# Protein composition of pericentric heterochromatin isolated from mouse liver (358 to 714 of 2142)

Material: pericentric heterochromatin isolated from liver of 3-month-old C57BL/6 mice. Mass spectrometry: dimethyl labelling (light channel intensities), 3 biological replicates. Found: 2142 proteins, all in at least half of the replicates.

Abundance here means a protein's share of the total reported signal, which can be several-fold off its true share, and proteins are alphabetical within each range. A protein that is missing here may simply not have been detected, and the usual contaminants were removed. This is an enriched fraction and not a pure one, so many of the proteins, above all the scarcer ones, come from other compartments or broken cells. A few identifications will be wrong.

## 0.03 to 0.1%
Estradiol 17 beta-dehydrogenase 5 (Akr1c6); Bromodomain-containing protein 3 (Brd3): known location: nucleus and chromosome; Cytoskeleton-associated protein 5 (Ckap5): known location: cytoplasm and cytoskeleton; Transcriptional repressor CTCF (Ctcf): known location: nucleus and nucleoplasm; ATP-dependent RNA helicase DDX1 (Ddx1): known location: nucleus and cytoplasm; ATP-dependent RNA helicase DDX18 (Ddx18): known location: nucleus and nucleolus; ATP-dependent RNA helicase DHX8 (Dhx8): known location: nucleus; High mobility group protein HMG-I/HMG-Y (Hmga1): known location: nucleus and chromosome; Integrator complex subunit 13 (IntS13): known location: nucleus and cytoplasm; Pre-mRNA-splicing factor ISY1 homolog (Isy1): known location: nucleus; DNA ligase 3 (Lig3): known location: nucleus; Exosome RNA helicase MTR4 (Mtrex): known location: nucleus and nucleoplasm; Myosin-1 (Myh1): known location: cytoplasm and myofibril; RNA cytidine acetyltransferase (Nat10): known location: nucleus and nucleolus; H/ACA ribonucleoprotein complex subunit 2 (Nhp2): known location: nucleus and nucleolus; Programmed cell death protein 6 (Pdcd6): known location: endoplasmic reticulum and cytoplasmic vesicle; Bifunctional polynucleotide phosphatase/kinase (Pnkp): known location: nucleus; RNA-binding protein 12B-A (Rbm12b1); Large ribosomal subunit protein eL14 (Rpl14): known location: cytoplasm; Large ribosomal subunit protein eL33 (Rpl35a): known location: cytoplasm; Large ribosomal subunit protein uL4 (Rpl4): known location: cytoplasm; Small ribosomal subunit protein eS10 (Rps10): known location: cytoplasm and nucleus; Small ribosomal subunit protein uS10 (Rps20): known location: cytoplasm; Small ribosomal subunit protein eS8 (Rps8): known location: cytoplasm and membrane; RRP12-like protein (Rrp12): known location: nucleus and nucleolus; SAP domain-containing ribonucleoprotein (Sarnp): known location: nucleus; Splicing regulatory glutamine/lysine-rich protein 1 (Srek1): known location: nucleus; Serine/arginine-rich splicing factor 5 (Srsf5): known location: nucleus; Serine/arginine-rich splicing factor 6 (Srsf6): known location: nucleus; Cohesin subunit SA-1 (Stag1): known location: nucleus and chromosome.
Lamina-associated polypeptide 2, isoforms alpha/zeta (Tmpo): known location: nucleus and chromosome; Transformer-2 protein homolog beta (Tra2b): known location: nucleus; YTH domain-containing protein 1 (Ythdc1): known location: nucleus.

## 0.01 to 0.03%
Aladin (Aaas): known location: nucleus and nuclear pore complex; Acetyl-CoA carboxylase 2 (Acacb): known location: mitochondrion; Tartrate-resistant acid phosphatase type 5 (Acp5): known location: lysosome; Actin, aortic smooth muscle (Acta2/Actg2): known location: cytoplasm and cytoskeleton; Activity-dependent neuroprotector homeobox protein (Adnp): known location: nucleus and chromosome; Adenylate kinase 4, mitochondrial (Ak4): known location: mitochondrion; A-kinase anchor protein 8 (Akap8): known location: nucleus and nucleolus; 3-alpha-hydroxysteroid dehydrogenase type 1 (Akr1c14).
Aldehyde dehydrogenase family 3 member A2 (Aldh3a2): known location: membrane and microsome membrane; Acidic leucine-rich nuclear phosphoprotein 32 family member A (Anp32a): known location: nucleus and cytoplasm; Acidic leucine-rich nuclear phosphoprotein 32 family member B (Anp32b): known location: nucleus; Arginase-1 (Arg1): known location: cytoplasm and cytoplasmic granule; AT-rich interactive domain-containing protein 2 (Arid2): known location: nucleus; Argininosuccinate synthase (Ass1): known location: cytoplasm and cytosol; ATP synthase F(1) complex subunit alpha, mitochondrial (Atp5f1a): known location: mitochondrion and cell membrane; ATP synthase F(1) complex catalytic subunit beta, mitochondrial (Atp5f1b): known location: mitochondrion.
Transcriptional regulator ATRX (Atrx): known location: nucleus and chromosome; Basic helix-loop-helix ARNT-like protein 1 (Bmal1): known location: nucleus and cytoplasm; BMS1 homolog, ribosome assembly protein (Yeast) (Bms1); Ribosome biogenesis protein BOP1 (Bop1): known location: nucleus and nucleolus; Protein BUD31 homolog (Bud31): known location: nucleus; Splicing factor Cactin (Cactin): known location: nucleus and cytoplasm; Chromobox protein homolog 1 (Cbx1): known location: nucleus; Chromobox protein homolog 3 (Cbx3): known location: nucleus.
Coiled-coil domain-containing protein 12 (Ccdc12); CD2 antigen cytoplasmic tail-binding protein 2 (Cd2bp2): known location: cytoplasm and nucleus; Parafibromin (Cdc73): known location: nucleus; CCAAT/enhancer-binding protein beta (Cebpb): known location: nucleus and cytoplasm; Chromodomain-helicase-DNA-binding protein 2 (Chd2): known location: nucleus; Choline dehydrogenase, mitochondrial (Chdh): known location: mitochondrion; Cytochrome c oxidase subunit 5A, mitochondrial (Cox5a): known location: mitochondrion; Cleavage and polyadenylation specificity factor subunit 7 (Cpsf7): known location: nucleus and cytoplasm.
Cyclic AMP-responsive element-binding protein 1 (Creb1): known location: nucleus; Casein kinase II subunit alpha (Csnk2a1): known location: nucleus; Casein kinase II subunit beta (Csnk2b): known location: nucleus; Cleavage stimulation factor subunit 1 (Cstf1): known location: nucleus; Beta-catenin-like protein 1 (Ctnnbl1): known location: nucleus; Spliceosome-associated protein CWC15 homolog (Cwc15): known location: nucleus; Pre-mRNA-splicing factor CWC22 homolog (Cwc22): known location: nucleus; Cytochrome b5 (Cyb5a): known location: endoplasmic reticulum and microsome membrane.
Cytochrome P450 2C29 (Cyp2c29): known location: endoplasmic reticulum and microsome membrane; DNA damage-binding protein 1 (Ddb1): known location: cytoplasm and nucleus; Dolichyl-diphosphooligosaccharide--protein glycosyltransferase 48 kDa subunit (Ddost): known location: endoplasmic reticulum; Probable ATP-dependent RNA helicase DDX27 (Ddx27): known location: nucleus and nucleolus; Probable ATP-dependent RNA helicase DDX47 (Ddx47): known location: nucleus and nucleolus; ATP-dependent RNA helicase DDX50 (Ddx50): known location: nucleus and nucleolus; Dehydrogenase/reductase SDR family member 1 (Dhrs1): known location: endoplasmic reticulum; Probable ATP-dependent RNA helicase DHX35 (Dhx35).
DnaJ homolog subfamily B member 1 (Dnajb1): known location: cytoplasm and nucleus; DnaJ homolog subfamily B member 4 (Dnajb4): known location: cytoplasm and cell membrane; DnaJ homolog subfamily B member 6 (Dnajb6): known location: cytoplasm and perinuclear region; DnaJ homolog subfamily C member 9 (Dnajc9): known location: nucleus and cytoplasm; Deoxynucleotidyltransferase terminal-interacting protein 2 (Dnttip2): known location: nucleus and nucleolus; Zinc finger protein ubi-d4 (Dpf2): known location: nucleus and cytoplasm; Protein dpy-30 homolog (Dpy30): known location: nucleus and Golgi; Dynein light chain 1, cytoplasmic (Dynll1): known location: cytoplasm and cytoskeleton.
Probable rRNA-processing protein EBP2 (Ebna1bp2): known location: nucleus and nucleolus; Ribosomal RNA small subunit methyltransferase NEP1 (Emg1): known location: nucleus and nucleolus; Ethanolamine-phosphate phospho-lyase (Etnppl): known location: mitochondrion; RNA-binding protein EWS (Ewsr1): known location: nucleus and cytoplasm; Fatty acid-binding protein, liver (Fabp1): known location: cytoplasm; Phenylalanine--tRNA ligase beta subunit (Farsb): known location: cytoplasm; Ubiquitin-like FUBI-ribosomal protein eS30 fusion protein (Fau): known location: nucleus and cytoplasm; RNA 2'-O-methyltransferase FBLL1 (Fbll1): known location: nucleus and nucleolus.
Far upstream element (FUSE) binding protein 3 (Fubp3); Glucokinase regulatory protein (Gckr): known location: cytoplasm and nucleus; Glutamate dehydrogenase 1, mitochondrial (Glud1): known location: mitochondrion and endoplasmic reticulum; Predicted pseudogene 5478 (Gm5478); G patch domain-containing protein 8 (Gpatch8); Glutathione S-transferase Mu 1 (Gstm1): known location: cytoplasm; General transcription factor II-I (Gtf2i): known location: cytoplasm and nucleus; General transcription factor 3C polypeptide 1 (Gtf3c1): known location: nucleus.
General transcription factor 3C polypeptide 4 (Gtf3c4): known location: nucleus; Very-long-chain (3R)-3-hydroxyacyl-CoA dehydratase 3 (Hacd3): known location: endoplasmic reticulum; Host cell factor 1 (Hcfc1): known location: nucleus and cytoplasm; Histone deacetylase 1 (Hdac1): known location: nucleus; Hepatoma-derived growth factor-related protein 2 (Hdgfl2): known location: cytoplasm and nucleus; Vigilin (Hdlbp): known location: cytoplasm and nucleus; HEAT repeat-containing protein 1 (Heatr1); Histone H2A type 1-P (Hist1h2ap/Hist1h2ao/Hist1h2an/…): known location: nucleus and chromosome.
High mobility group protein B2 (Hmgb2): known location: nucleus and chromosome; Heterogeneous nuclear ribonucleoprotein D-like (Hnrnpdl); Heterogeneous nuclear ribonucleoprotein H (Hnrnph1): known location: nucleus and nucleoplasm; Heterogeneous nuclear ribonucleoprotein L-like (Hnrnpll); Heterogeneous nuclear ribonucleoprotein U-like protein 1 (Hnrnpul1): known location: nucleus; Peroxisomal multifunctional enzyme type 2 (Hsd17b4): known location: peroxisome; Endoplasmic reticulum chaperone BiP (Hspa5): known location: endoplasmic reticulum and melanosome; Integrator complex subunit 1 (Ints1): known location: nucleus.
Integrator complex subunit 10 (Ints10): known location: nucleus; Integrator complex subunit 11 (Ints11): known location: nucleus and cytoplasm; Integrator complex subunit 14 (Ints14): known location: nucleus; Integrator complex subunit 2 (Ints2): known location: nucleus and cytoplasm; Integrator complex subunit 3 (Ints3): known location: nucleus and cytoplasm; Integrator complex subunit 4 (Ints4): known location: nucleus and cytoplasm; Integrator complex subunit 5 (Ints5): known location: nucleus and cytoplasm; Integrator complex subunit 6 (Ints6): known location: nucleus and chromosome.
Integrator complex subunit 7 (Ints7): known location: nucleus and chromosome; Integrator complex subunit 9 (Ints9): known location: nucleus and cytoplasm; Lysine-specific histone demethylase 1A (Kdm1a): known location: nucleus and chromosome; Importin subunit alpha-7 (Kpna6): known location: cytoplasm; KRR1 small subunit processome component homolog (Krr1): known location: nucleus and nucleolus; La-related protein 7 (Larp7): known location: nucleus and nucleoplasm; RNA polymerase-associated protein LEO1 (Leo1): known location: nucleus; Galectin-9 (Lgals9): known location: cytoplasm and nucleus.
Putative RNA-binding protein Luc7-like 1 (Luc7l); Microtubule-actin cross-linking factor 1, isoforms 1/2/3/4 (Macf1): known location: cytoplasm and cytoskeleton; S-adenosylmethionine synthase isoform type-1 (Mat1a); Muscleblind like splicing regulator 1 (Mbnl1); Germinal-center associated nuclear protein (Mcm3ap): known location: cytoplasm and nucleus; Mediator of RNA polymerase II transcription subunit 1 (Med1): known location: nucleus; Mediator of RNA polymerase II transcription subunit 17 (Med17): known location: nucleus; Methionine aminopeptidase 1 (Metap1): known location: cytoplasm.
Microsomal glutathione S-transferase 1 (Mgst1): known location: endoplasmic reticulum and mitochondrion; Carbohydrate-responsive element-binding protein (Mlxipl): known location: nucleus; U3 small nucleolar ribonucleoprotein protein MPP10 (Mphosph10): known location: nucleus and nucleolus; Metastasis associated 1 (Mta1); Metastasis-associated protein MTA2 (Mta2): known location: nucleus; Myosin light chain 1/3, skeletal muscle isoform (Myl1); Myosin light polypeptide 6 (Myl6); Unconventional myosin-Va (Myo5a).
NEDD4-binding protein 2-like 2 (N4bp2l2); NGFI-A-binding protein 2 (Nab2): known location: nucleus; Nuclear cap-binding protein subunit 1 (Ncbp1): known location: nucleus and cytoplasm; Nuclear cap-binding protein subunit 3 (Ncbp3): known location: nucleus and cytoplasm; Nuclear factor 1 A-type (Nfia): known location: nucleus; Nuclear factor 1 B-type (Nfib): known location: nucleus; Nuclear factor 1 C-type (Nfic): known location: nucleus; MKI67 FHA domain-interacting nucleolar phosphoprotein (Nifk): known location: nucleus and nucleolus.
60S ribosome subunit biogenesis protein NIP7 homolog (Nip7): known location: nucleus and nucleolus; Nipped-B-like protein (Nipbl): known location: nucleus and chromosome; Nicotinamide/nicotinic acid mononucleotide adenylyltransferase 1 (Nmnat1): known location: nucleus and cytoplasm; H/ACA ribonucleoprotein complex subunit 3 (Nop10): known location: nucleus and nucleolus; Nitric oxide synthase-interacting protein (Nosip): known location: cytoplasm and nucleus; Bile acid receptor (Nr1h4): known location: nucleus; Glucocorticoid receptor (Nr3c1): known location: cytoplasm and nucleus; Nucleoporin NUP188 (Nup188): known location: nucleus and nuclear pore complex.
Nuclear pore complex protein Nup50 (Nup50): known location: nucleus and nuclear pore complex; Nucleoporin p58/p45 (Nup58): known location: nucleus and nuclear pore complex; Nuclear valosin-containing protein-like (Nvl): known location: nucleus and nucleolus; 5-oxoprolinase (Oplah): known location: cytoplasm and cytosol; RNA polymerase II-associated factor 1 homolog (Paf1): known location: nucleus; Protein mono-ADP-ribosyltransferase PARP3 (Parp3): known location: nucleus and chromosome; Choline-phosphate cytidylyltransferase A (Pcyt1a): known location: cytoplasm and cytosol; Protein RRP5 homolog (Pdcd11): known location: nucleus and nucleolus.
Sister chromatid cohesion protein PDS5 homolog A (Pds5a): known location: nucleus; Membrane-associated progesterone receptor component 1 (Pgrmc1): known location: microsome membrane and endoplasmic reticulum; PHD finger protein 3 (Phf3); Plasminogen (Plg): known location: secreted; Polymerase delta-interacting protein 3 (Poldip3): known location: nucleus and cytoplasm; DNA-directed RNA polymerase II subunit RPB3 (Polr2c): known location: nucleus; DNA-directed RNA polymerase II subunit RPB4 (Polr2d): known location: nucleus; DNA-directed RNA polymerase II subunit RPB7 (Polr2g): known location: nucleus.
DNA-directed RNA polymerase II subunit RPB11 (Polr2j): known location: nucleus; DNA-directed RNA polymerases I, II, and III subunit RPABC5 (Polr2l): known location: nucleus and nucleolus; Peptidyl-prolyl cis-trans isomerase E (Ppie): known location: nucleus; Peptidyl-prolyl cis-trans isomerase G (Ppig): known location: nucleus; Serine/threonine-protein phosphatase PP1-alpha catalytic subunit (Ppp1ca): known location: cytoplasm and nucleus; Serine/threonine-protein phosphatase PP1-beta catalytic subunit (Ppp1cb): known location: cytoplasm and nucleus; Serine/threonine-protein phosphatase 1 regulatory subunit 10 (Ppp1r10): known location: nucleus and chromosome; Serine/threonine-protein phosphatase 2A 65 kDa regulatory subunit A alpha isoform (Ppp2r1a): known location: cytoplasm and nucleus.
Peptidylprolyl isomerase domain and WD repeat-containing protein 1 (Ppwd1): known location: nucleus; U4/U6 small nuclear ribonucleoprotein Prp31 (Prpf31): known location: nucleus and cajal body; Pre-mRNA-splicing factor 38B (Prpf38b): known location: nucleus; E3 ubiquitin-protein ligase RBBP6 (Rbbp6): known location: nucleus and nucleolus; Histone-binding protein RBBP7 (Rbbp7): known location: nucleus; Probable RNA-binding protein 19 (Rbm19): known location: nucleus and nucleolus; RNA-binding protein 26 (Rbm26); RNA-binding protein 28 (Rbm28): known location: nucleus and nucleolus.
RNA-binding protein 4 (Rbm4): known location: nucleus and nucleolus; RNA-binding protein 42 (Rbm42): known location: nucleus and cytoplasm; RNA-binding protein 5 (Rbm5): known location: nucleus; RNA-binding motif protein, X chromosome (Rbmx): known location: nucleus; RNA-binding protein with multiple splicing 2 (Rbpms2): known location: cytoplasm and nucleus; Ribosomal oxygenase 1 (Riox1): known location: nucleus and nucleolus; Large ribosomal subunit protein uL1 (Rpl10a): known location: cytoplasm; Large ribosomal subunit protein eL15 (Rpl15): known location: cytoplasm.
Large ribosomal subunit protein uL22 (Rpl17): known location: cytoplasm; Large ribosomal subunit protein eL18 (Rpl18): known location: cytoplasm and cytosol; Large ribosomal subunit protein eL20 (Rpl18a): known location: cytoplasm; Large ribosomal subunit protein eL19 (Rpl19): known location: cytoplasm; Large ribosomal subunit protein eL24 (Rpl24): known location: cytoplasm; Large ribosomal subunit protein uL15 (Rpl27a): known location: cytoplasm; Large ribosomal subunit protein eL28 (Rpl28): known location: cytoplasm; Large ribosomal subunit protein eL34 (Rpl34): known location: cytoplasm and cytosol.
Large ribosomal subunit protein eL36 (Rpl36): known location: cytoplasm and cytosol; Large ribosomal subunit protein eL43 (Rpl37a): known location: cytoplasm; Large ribosomal subunit protein eL38 (Rpl38): known location: cytoplasm; Large ribosomal subunit protein uL30 (Rpl7): known location: cytoplasm; Large ribosomal subunit protein P2 (Rplp2); Dolichyl-diphosphooligosaccharide--protein glycosyltransferase subunit 2 (Rpn2): known location: endoplasmic reticulum; Small ribosomal subunit protein eS12 (Rps12): known location: nucleus and nucleolus; Small ribosomal subunit protein uS19 (Rps15): known location: cytoplasm.
Small ribosomal subunit protein uS8 (Rps15a): known location: cytoplasm and nucleus; Small ribosomal subunit protein uS12 (Rps23): known location: cytoplasm and cytosol; Small ribosomal subunit protein eS26 (Rps26): known location: cytoplasm and cytosol; Small ribosomal subunit protein eS27-like (Rps27l); Small ribosomal subunit protein eS28 (Rps28): known location: cytoplasm and cytosol; Small ribosomal subunit protein uS7 (Rps5): known location: cytoplasm and nucleus; U3 small nucleolar RNA-interacting protein 2 (Rrp9): known location: nucleus and nucleolus; Ribosome biogenesis regulatory protein homolog (Rrs1): known location: nucleus and nucleolus.
Remodeling and spacing factor 1 (Rsf1); Serine/Arginine-related protein 53 (Rsrc1): known location: nucleus and cytoplasm; Arginine/serine-rich coiled-coil protein 2 (Rsrc2); RNA transcription, translation and transport factor protein (RTRAF): known location: nucleus and cytoplasm; Retinoic acid receptor RXR-alpha (Rxra): known location: nucleus and cytoplasm; Protein transport protein Sec61 subunit alpha isoform 1 (Sec61a1): known location: endoplasmic reticulum; SERPINE1 mRNA-binding protein 1 (Serbp1): known location: cytoplasm and nucleus; Histone-lysine N-methyltransferase SETD2 (Setd2): known location: nucleus and chromosome.
Splicing factor 1 (Sf1): known location: nucleus; Paired amphipathic helix protein Sin3a (Sin3a): known location: nucleus and nucleolus; Superkiller complex protein 8 (Skic8): known location: nucleus and cytoplasm; S-phase kinase-associated protein 1 (Skp1); Long-chain fatty acid transport protein 5 (Slc27a5): known location: endoplasmic reticulum and microsome; Pre-mRNA-splicing factor SLU7 (Slu7): known location: nucleus and cytoplasm; SWI/SNF-related matrix-associated actin-dependent regulator of chromatin subfamily A member 2 (Smarca2): known location: nucleus; SWI/SNF-related matrix-associated actin-dependent regulator of chromatin subfamily B member 1 (Smarcb1): known location: nucleus.
Structural maintenance of chromosomes protein 1B (Smc1b): known location: nucleus and chromosome; Sphingomyelin phosphodiesterase 4 (Smpd4): known location: endoplasmic reticulum and Golgi; Translocon-associated protein subunit alpha (Ssr1); Translocon-associated protein subunit delta (Ssr4): known location: endoplasmic reticulum; SUN domain-containing protein 2 (Sun2): known location: nucleus and endosome membrane; Transcription initiation factor TFIID subunit 5 (Taf5): known location: nucleus; Transcription initiation factor TFIID subunit 6 (Taf6): known location: nucleus; Protein TASOR (Tasor): known location: nucleus and chromosome.
Transducin beta-like protein 3 (Tbl3): known location: nucleus and nucleolus; Very-long-chain enoyl-CoA reductase (Tecr): known location: endoplasmic reticulum; 52 kDa repressor of the inhibitor of the protein kinase (Thap12); Transmembrane protein 214 (Tmem214): known location: endoplasmic reticulum; E3 ubiquitin-protein ligase TRIP12 (Trip12): known location: nucleus and nucleoplasm; Tubulin alpha-4A chain (Tuba4a): known location: cytoplasm and cytoskeleton; Tubulin beta-4A chain (Tubb4a): known location: cytoplasm and cytoskeleton; Ubiquitin-like protein 5 (Ubl5): known location: cytoplasm and nucleus.
UDP-glucuronosyltransferase 2B17 (Ugt2b17): known location: endoplasmic reticulum; UDP-glucuronosyltransferase (Ugt2b34); U3 small nucleolar RNA-associated protein 18 homolog (Utp18): known location: nucleus and nucleolus; Non-selective voltage-gated ion channel VDAC1 (Vdac1): known location: mitochondrion and cell membrane; Vimentin (Vim): known location: cytoplasm and cytoskeleton; Serine/threonine-protein kinase VRK1 (Vrk1): known location: nucleus and cytoplasm; Serine/threonine-protein kinase VRK3 (Vrk3): known location: nucleus and cytoplasm; WD repeat-containing protein 18 (Wdr18): known location: nucleus and nucleolus.
pre-mRNA 3' end processing protein WDR33 (Wdr33): known location: nucleus; WD repeat domain 36 (Wdr36); WD repeat-containing protein 5 (Wdr5): known location: nucleus; WD repeat-containing protein 82 (Wdr82): known location: nucleus and chromosome; X-ray repair cross-complementing protein 6 (Xrcc6): known location: nucleus and chromosome; Y-box-binding protein 1 (Ybx1): known location: cytoplasm and nucleus; YEATS domain-containing protein 4 (Yeats4): known location: nucleus; YLP motif-containing protein 1 (Ylpm1): known location: nucleus.
14-3-3 protein epsilon (Ywhae): known location: nucleus and cytoplasm; Transcriptional repressor protein YY1 (Yy1): known location: nucleus and cytoplasm; Zinc finger CCCH domain-containing protein 11A (Zc3h11a): known location: nucleus; Zinc finger CCCH domain-containing protein 14 (Zc3h14): known location: nucleus; Zinc finger X-chromosomal protein (Zfx): known location: nucleus; Zinc finger, MYND-type containing 8 (Zmynd8); Zinc finger protein 148 (Znf148): known location: nucleus; Zinc finger protein 281 (Znf281): known location: nucleus.

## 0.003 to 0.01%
Apolipoprotein A-V (Apoa5): known location: secreted and early endosome; Bromodomain-containing protein 2 (Brd2): known location: nucleus and chromosome; Caprin-1 (Caprin1): known location: cytoplasm and cytoplasmic ribonucleoprotein granule; PAT complex subunit CCDC47 (Ccdc47): known location: endoplasmic reticulum and rough endoplasmic reticulum membrane; Centrin-2 (Cetn2): known location: cytoplasm and cytoskeleton; Circadian locomoter output cycles protein kaput (Clock): known location: nucleus and cytoplasm; Spliceosome-associated protein CWC27 homolog (Cwc27): known location: nucleus; Death-associated protein kinase 3 (Dapk3): known location: nucleus and pml body.
ATP-dependent RNA helicase DDX54 (Ddx54): known location: nucleus and nucleolus; Dehydrogenase/reductase SDR family member 4 (Dhrs4): known location: peroxisome; DNA methyltransferase 1-associated protein 1 (Dmap1): known location: nucleus and cytoplasm; Polycomb protein EED (Eed): known location: nucleus and chromosome; Histone-lysine N-methyltransferase EHMT1 (Ehmt1): known location: nucleus and chromosome; Eukaryotic translation initiation factor 2 subunit 1 (Eif2s1): known location: cytoplasm and stress granule; ELAV-like protein 4 (Elavl4): known location: cytoplasm and perikaryon; E1A-binding protein p400 (Ep400): known location: nucleus.
Epithelial splicing regulatory protein 2 (Esrp2): known location: nucleus; Phenylalanine--tRNA ligase alpha subunit (Farsa): known location: cytoplasm; Fibronectin (Fn1): known location: secreted and extracellular space; Transcriptional repressor p66 alpha (Gatad2a): known location: nucleus and chromosome; Glutaryl-CoA dehydrogenase, mitochondrial (Gcdh): known location: mitochondrion; Guanine nucleotide-binding protein-like 3 (Gnl3): known location: nucleus and nucleolus; Guanine nucleotide-binding protein-like 3-like protein (Gnl3l): known location: nucleus and nucleolus; G patch domain-containing protein 1 (Gpatch1).
Hepatocyte nuclear factor 1-alpha (Hnf1a): known location: nucleus; 17S U2 SnRNP complex component HTATSF1 (Htatsf1): known location: nucleus and chromosome; Histone acetyltransferase KAT7 (Kat7): known location: nucleus and chromosome; Far upstream element-binding protein 2 (Khsrp): known location: nucleus and cytoplasm; Inner nuclear membrane protein Man1 (Lemd3): known location: nucleus; Core histone macro-H2A.2 (Macroh2a2): known location: nucleus and chromosome; Methyl-CpG-binding domain protein 2 (Mbd2): known location: nucleus and chromosome; Muscleblind-like protein 2 (Mbnl2): known location: nucleus and cytoplasm.
Mediator of RNA polymerase II transcription subunit 14 (Med14): known location: nucleus; Myeloid leukemia factor 2 (Mlf2): known location: cytoplasm and nucleus; CDK-activating kinase assembly factor MAT1 (Mnat1): known location: nucleus; Nuclear factor interleukin-3-regulated protein (Nfil3): known location: nucleus; Nucleolar protein 6 (Nol6): known location: nucleus and nucleolus; Histone-lysine N-methyltransferase NSD3 (Nsd3): known location: nucleus and chromosome; Proline-, glutamic acid- and leucine-rich protein 1 (Pelp1): known location: nucleus and nucleolus; Peroxisomal targeting signal 1 receptor (Pex5): known location: cytoplasm and cytosol.
DNA-directed RNA polymerases I, II, and III subunit RPABC3 (Polr2h): known location: nucleus and nucleolus; Periphilin-1 (Pphln1): known location: nucleus and cytoplasm; Peptidyl-prolyl cis-trans isomerase-like 3 (Ppil3); Retinoblastoma-binding protein 5 (Rbbp5): known location: nucleus; RNA-binding protein 45 (Rbm45): known location: cytoplasm and nucleus; Large ribosomal subunit protein eL22 (Rpl22): known location: cytoplasm; Regulation of nuclear pre-mRNA domain-containing protein 1B (Rprd1b): known location: nucleus; Small ribosomal subunit protein eS24 (Rps24): known location: cytoplasm and nucleus.
Histone deacetylase complex subunit SAP130 (Sap130): known location: nucleus; Protein transport protein Sec23A (Sec23a): known location: cytoplasmic vesicle and copii-coated vesicle membrane; Sphingosine-1-phosphate lyase 1 (Sgpl1): known location: endoplasmic reticulum; ADP/ATP translocase 1 (Slc25a4): known location: mitochondrion and membrane; Signal transducer and activator of transcription 3 (Stat3): known location: cytoplasm and nucleus; Transcription initiation factor TFIID subunit 10 (Taf10): known location: nucleus; F-box-like/WD repeat-containing protein TBL1XR1 (Tbl1xr1): known location: nucleus; Transmembrane protein 201 (Tmem201): known location: nucleus.
Transmembrane protein 205 (Tmem205): known location: membrane; Transmembrane protein 209 (Tmem209): known location: membrane and nucleus; E3 ubiquitin-protein ligase UBR5 (Ubr5): known location: nucleus and cytoplasm; UDP-glucuronosyltransferase 2A3 (Ugt2a3): known location: membrane; U3 small nucleolar RNA-associated protein 14 homolog A (Utp14a): known location: nucleus and nucleolus; Small subunit processome component 20 homolog (Utp20): known location: nucleus and nucleolus; U3 small nucleolar RNA-associated protein 4 homolog (Utp4): known location: nucleus and nucleolus; Ribosome biogenesis protein WDR12 (Wdr12): known location: nucleus and nucleolus.
WD repeat-containing protein 43 (Wdr43): known location: nucleus and nucleolus; 14-3-3 protein zeta/delta (Ywhaz): known location: cytoplasm and melanosome; Zinc finger protein ZFPM1 (Zfpm1): known location: nucleus; Zinc fingers and homeoboxes protein 2 (Zhx2): known location: nucleus.